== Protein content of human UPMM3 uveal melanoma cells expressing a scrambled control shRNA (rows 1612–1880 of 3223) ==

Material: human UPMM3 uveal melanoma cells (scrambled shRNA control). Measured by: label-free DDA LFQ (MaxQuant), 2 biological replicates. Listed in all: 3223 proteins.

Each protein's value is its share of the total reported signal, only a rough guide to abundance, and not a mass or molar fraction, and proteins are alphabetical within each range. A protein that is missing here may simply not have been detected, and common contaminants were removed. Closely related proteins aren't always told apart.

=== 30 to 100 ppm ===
A0A6Q8PHK0; AAK1 (AP2-associated protein kinase 1); ABCB7 (Iron-sulfur clusters transporter ABCB7, mitochondrial); ABHD17B (Alpha/beta hydrolase domain-containing protein 17B); ACIN1 (Apoptotic chromatin condensation inducer in the nucleus); ACP1 (Low molecular weight phosphotyrosine protein phosphatase); ACSL4 (Long-chain-fatty-acid--CoA ligase 4); ACSS1 (Acetyl-coenzyme A synthetase 2-like, mitochondrial); ADARB1 (Double-stranded RNA-specific editase 1); ADPRS (ADP-ribosylhydrolase ARH3); ADRM1 (Proteasomal ubiquitin receptor ADRM1); AGO2 (Protein argonaute-2); AGRN (Agrin); APPL1 (DCC-interacting protein 13-alpha).
ARHGAP17 (Rho GTPase-activating protein 17); ARL6IP5 (PRA1 family protein 3); ARMC1 (Armadillo repeat-containing protein 1); ARRB1 (Beta-arrestin-1); ATAD1 (Outer mitochondrial transmembrane helix translocase); ATP6V1G1 (V-type proton ATPase subunit G 1); ATP7A (Copper-transporting ATPase 1); B3GAT3 (Galactosylgalactosylxylosylprotein 3-beta-glucuronosyltransferase 3); BAG2 (BAG family molecular chaperone regulator 2); BAX (Apoptosis regulator BAX); BCCIP (BRCA2 and CDKN1A-interacting protein); BCLAF1 (Bcl-2-associated transcription factor 1); BOLA2 (BolA-like protein 2); BROX (BRO1 domain-containing protein BROX).
CCDC22 (Coiled-coil domain-containing protein 22); CD59 (CD59 glycoprotein); CELF1 (CUGBP Elav-like family member 1); CEP170 (Centrosomal protein of 170 kDa); CERS2 (Ceramide synthase 2); CERT1 (Ceramide transfer protein); CHD1L (Chromodomain-helicase-DNA-binding protein 1-like); CHERP (Calcium homeostasis endoplasmic reticulum protein); CHID1 (Chitinase domain-containing protein 1); CHMP2A (Charged multivesicular body protein 2a); CHORDC1 (Cysteine and histidine-rich domain-containing protein 1); CLASP1 (CLIP-associating protein 1); CLASP2 (CLIP-associating protein 2); COG7 (Conserved oligomeric Golgi complex subunit 7).
COTL1 (Coactosin-like protein); CPSF1 (Cleavage and polyadenylation specificity factor subunit 1); CRKL (Crk-like protein); CRYL1 (Lambda-crystallin homolog); CSNK2B (Casein kinase II subunit beta); CSRP1 (Cysteine and glycine-rich protein 1); CSTF1 (Cleavage stimulation factor subunit 1); CSTF3 (Cleavage stimulation factor subunit 3); CUL4A (Cullin-4A); CUTA (Protein CutA); CYFIP2 (Cytoplasmic FMR1-interacting protein 2); DAP3 (Small ribosomal subunit protein mS29); DCTN4 (Dynactin subunit 4); DDI2 (Protein DDI1 homolog 2).
DDX18 (ATP-dependent RNA helicase DDX18); DDX19A (ATP-dependent RNA helicase DDX19A); DDX27 (Probable ATP-dependent RNA helicase DDX27); DDX39A (ATP-dependent RNA helicase DDX39A); DECR2 (Peroxisomal 2,4-dienoyl-CoA reductase [(3E)-enoyl-CoA-producing]); DGLUCY (D-glutamate cyclase, mitochondrial); DHX16 (Pre-mRNA-splicing factor ATP-dependent RNA helicase DHX16); DMD (Dystrophin); DNAJA2 (DnaJ homolog subfamily A member 2); DNAJB4 (DnaJ homolog subfamily B member 4); DPP9 (Dipeptidyl peptidase 9); DUSP3 (Dual specificity protein phosphatase 3); EHD4 (EH domain-containing protein 4); EIF3K (Eukaryotic translation initiation factor 3 subunit K).
EIF4G3 (Eukaryotic translation initiation factor 4 gamma 3); ELAC2 (Zinc phosphodiesterase ELAC protein 2); ELFN1 (Protein ELFN1); ELOB (Elongin-B); ELOC (Elongin-C); ENDOD1 (Endonuclease domain-containing 1 protein); EPS8L2 (Epidermal growth factor receptor kinase substrate 8-like protein 2); ERH (Enhancer of rudimentary homolog); ERLIN2 (Erlin-2); ESD (S-formylglutathione hydrolase); ETHE1 (Persulfide dioxygenase ETHE1, mitochondrial); EXOC1 (Exocyst complex component 1); EXOC6B (Exocyst complex component 6B); EXOC7 (Exocyst complex component 7).
FAM210A (Protein FAM210A); FAM50A (Protein FAM50A); FIS1 (Mitochondrial fission 1 protein); FKBP1A (Peptidyl-prolyl cis-trans isomerase FKBP1A); FKBP8 (Peptidyl-prolyl cis-trans isomerase FKBP8); FNDC3A (Fibronectin type-III domain-containing protein 3A); GATAD2A (Transcriptional repressor p66-alpha); GATAD2B (Transcriptional repressor p66-beta); GCLC (Glutamate--cysteine ligase catalytic subunit); GDF15 (Growth/differentiation factor 15); GOLGA1 (Golgin subfamily A member 1); GPAA1 (GPI-anchor transamidase component GPAA1); GRWD1 (Glutamate-rich WD repeat-containing protein 1); GTPBP1 (GTP-binding protein 1).
GUK1 (Guanylate kinase); GUSB (Beta-glucuronidase); H2BC21/H2BC11 (Histone H2B type 2-E); HABP4 (Intracellular hyaluronan-binding protein 4); HDGFL2 (Hepatoma-derived growth factor-related protein 2); HDHD3 (Haloacid dehalogenase-like hydrolase domain-containing protein 3); HIBCH (3-hydroxyisobutyryl-CoA hydrolase, mitochondrial); HPRT1 (Hypoxanthine-guanine phosphoribosyltransferase); HSD17B8 ((3R)-3-hydroxyacyl-CoA dehydrogenase); HSDL2 (Hydroxysteroid dehydrogenase-like protein 2); IGFBP2 (Insulin-like growth factor-binding protein 2); IKBIP (Inhibitor of nuclear factor kappa-B kinase-interacting protein); INPP4B (Inositol polyphosphate 4-phosphatase type II); KPNA3 (Importin subunit alpha-4).
LANCL1 (Glutathione S-transferase LANCL1); LRRFIP2 (Leucine-rich repeat flightless-interacting protein 2); LRSAM1 (E3 ubiquitin-protein ligase LRSAM1); LSS (Lanosterol synthase); LUC7L3 (Luc7-like protein 3); MAPT (Microtubule-associated protein); MBNL1 (Muscleblind-like protein 1); MFN2 (Mitofusin-2); MGAT5 (Alpha-1,6-mannosylglycoprotein 6-beta-N-acetylglucosaminyltransferase A); MON2 (Protein MON2 homolog); MPDZ (Multiple PDZ domain protein); MPHOSPH10 (U3 small nucleolar ribonucleoprotein protein MPP10); MTX2 (Metaxin-2); MVK (Mevalonate kinase).
NBAS (NBAS subunit of NRZ tethering complex); NCAPD2 (Condensin complex subunit 1); NDRG3 (Protein NDRG3); NDUFA10 (NADH dehydrogenase [ubiquinone] 1 alpha subcomplex subunit 10, mitochondrial); NELFB (Negative elongation factor B); NF1 (Neurofibromin); NIPSNAP3A (Protein NipSnap homolog 3A); NME3 (Nucleoside diphosphate kinase 3); NOC2L (Nucleolar complex protein 2 homolog); NOLC1 (Nucleolar and coiled-body phosphoprotein 1); NPC1 (NPC intracellular cholesterol transporter 1); NPC2 (NPC intracellular cholesterol transporter 2); NPM3 (Nucleoplasmin-3); NRBP1 (Nuclear receptor-binding protein).
NRP2 (Neuropilin-2); NSDHL (Sterol-4-alpha-carboxylate 3-dehydrogenase, decarboxylating); NT5DC1 (5'-nucleotidase domain-containing protein 1); NUDT21 (Cleavage and polyadenylation specificity factor subunit 5); NUP50 (Nuclear pore complex protein Nup50); NUP88 (Nuclear pore complex protein Nup88); NXF1 (Nuclear RNA export factor 1); OGDHL (2-oxoglutarate dehydrogenase-like, mitochondrial); OTUD6B (Deubiquitinase OTUD6B); OXR1 (Oxidation resistance protein 1); OXSM (3-oxoacyl-[acyl-carrier-protein] synthase, mitochondrial); PAPOLA (Poly(A) polymerase alpha); PARN (Poly(A)-specific ribonuclease PARN); PBDC1 (Protein PBDC1).
PDHX (Pyruvate dehydrogenase protein X component, mitochondrial); PELP1 (Proline-, glutamic acid- and leucine-rich protein 1); PFDN2 (Prefoldin subunit 2); PGM3 (Phosphoacetylglucosamine mutase); PIGT (GPI-anchor transamidase component PIGT); PIP4K2C (Phosphatidylinositol 5-phosphate 4-kinase type-2 gamma); PLBD2 (Putative phospholipase B-like 2); PLCB4 (1-phosphatidylinositol 4,5-bisphosphate phosphodiesterase beta-4); PNKP (Bifunctional polynucleotide phosphatase/kinase); PNN (Pinin); POLDIP2 (Polymerase delta-interacting protein 2); POLR3A (DNA-directed RNA polymerase III subunit RPC1); PPCS (Phosphopantothenate--cysteine ligase); PPFIA1 (Liprin-alpha-1).
PPIF (Peptidyl-prolyl cis-trans isomerase F, mitochondrial); PPIL1 (Peptidyl-prolyl cis-trans isomerase-like 1); PPP1CC (Serine/threonine-protein phosphatase PP1-gamma catalytic subunit); PPP1R12A (Protein phosphatase 1 regulatory subunit 12A); PPP1R21 (Protein phosphatase 1 regulatory subunit 21); PPP1R7 (Protein phosphatase 1 regulatory subunit 7); PPP2R2A (Serine/threonine-protein phosphatase 2A 55 kDa regulatory subunit B alpha isoform); PPP6C (Serine/threonine-protein phosphatase 6 catalytic subunit); PREB (Guanine nucleotide-exchange factor SEC12); PRKACA (cAMP-dependent protein kinase catalytic subunit alpha); PRKRA (Interferon-inducible double-stranded RNA-dependent protein kinase activator A); PRP4K (Serine/threonine-protein kinase PRP4 homolog); PRPF3 (U4/U6 small nuclear ribonucleoprotein Prp3); PRPF31 (U4/U6 small nuclear ribonucleoprotein Prp31).
PRRC2C (Proline rich coiled-coil 2C); PSAP (Prosaposin); PSME3 (Proteasome activator complex subunit 3); PSME4 (Proteasome activator complex subunit 4); PTGFRN (Prostaglandin F2 receptor negative regulator); PTPA (Serine/threonine-protein phosphatase 2A activator); PUS7 (Pseudouridylate synthase 7 homolog); RAB32 (Ras-related protein Rab-32); RAD21 (Double-strand-break repair protein rad21 homolog); RAD23A (UV excision repair protein RAD23 homolog A); RAF1 (RAF proto-oncogene serine/threonine-protein kinase); RAVER1 (Ribonucleoprotein PTB-binding 1); RFC3 (Replication factor C subunit 3); RHOT1 (Mitochondrial Rho GTPase 1).
RIDA (2-iminobutanoate/2-iminopropanoate deaminase); RMDN1 (Regulator of microtubule dynamics protein 1); RPL32 (Large ribosomal subunit protein eL32); RPS6KA1 (Ribosomal protein S6 kinase alpha-1); RPS6KA5 (Ribosomal protein S6 kinase alpha-5); RRP9 (U3 small nucleolar RNA-interacting protein 2); RTN3 (Reticulon-3); SBDS (Ribosome maturation protein SBDS); SCD (Stearoyl-CoA desaturase); SEC16A (Protein transport protein Sec16A); SEC24B (Protein transport protein Sec24B); SEC62 (Translocation protein SEC62); SEPHS1 (Selenide, water dikinase 1); SEPHS2 (Selenide, water dikinase 2).
SH3BGRL (Adapter SH3BGRL); SH3GLB1 (Endophilin-B1); SH3PXD2B (SH3 and PX domain-containing protein 2B); SHTN1 (Shootin-1); SIPA1L1 (Signal-induced proliferation-associated 1-like protein 1); SLC12A9 (Solute carrier family 12 member 9); SLC1A4 (Neutral amino acid transporter A); SLC1A5 (Neutral amino acid transporter B(0)); SNRPA1 (U2 small nuclear ribonucleoprotein A'); SNU13 (NHP2-like protein 1); SNX12 (Sorting nexin-12); SNX3 (Sorting nexin-3); SOS1 (Son of sevenless homolog 1); SOX10/SOX8 (Transcription factor SOX-10).
SPCS2 (Signal peptidase complex subunit 2); SRPRB (Signal recognition particle receptor subunit beta); SRSF5 (Serine/arginine-rich splicing factor 5); STAG2 (Cohesin subunit SA-2); STAT3 (Signal transducer and activator of transcription 3); STRN3 (Striatin-3); STRN4 (Striatin-4); SUB1 (Activated RNA polymerase II transcriptional coactivator p15); SUGT1 (Protein SGT1 homolog); SUPT5H (Transcription elongation factor SPT5); SYAP1 (Synapse-associated protein 1); TBC1D24 (TBC1 domain family member 24); TCIRG1 (V-type proton ATPase 116 kDa subunit a 3); TDRD7 (Tudor domain-containing protein 7).
TGM2 (Protein-glutamine gamma-glutamyltransferase 2); THOC2 (THO complex subunit 2); TIPRL (TIP41-like protein); TMED2 (Transmembrane emp24 domain-containing protein 2); TMED4 (Transmembrane emp24 domain-containing protein 4); TNPO2 (Transportin-2); TOM1 (Target of Myb1 membrane trafficking protein); TOP2B (DNA topoisomerase 2-beta); TP53BP1 (TP53-binding protein 1); TPD52L2 (Tumor protein D54); TSNAX (Translin-associated protein X); TUBG1/TUBG2 (Tubulin gamma-1 chain); TXNL1 (Thioredoxin-like protein 1); UBA5 (Ubiquitin-like modifier-activating enzyme 5).
UBE3A (Ubiquitin-protein ligase E3A); UBLCP1 (Ubiquitin-like domain-containing CTD phosphatase 1); UFD1 (Ubiquitin recognition factor in ER-associated degradation protein 1); USP39 (Ubiquitin carboxyl-terminal hydrolase 39); VAC14 (Protein VAC14 homolog); VPS18 (Vacuolar protein sorting-associated protein 18 homolog); VPS26A (Vacuolar protein sorting-associated protein 26A); VPS35L (VPS35 endosomal protein-sorting factor-like); VPS45 (Vacuolar protein sorting-associated protein 45); WASF2 (Actin-binding protein WASF2); WASL (Actin nucleation-promoting factor WASL); WDR43 (WD repeat-containing protein 43); YME1L1 (ATP-dependent zinc metalloprotease YME1L1); ZC3HAV1 (Zinc finger CCCH-type antiviral protein 1).
ZFR (Zinc finger RNA-binding protein); ZW10 (Centromere/kinetochore protein zw10 homolog); ZYX (Zyxin).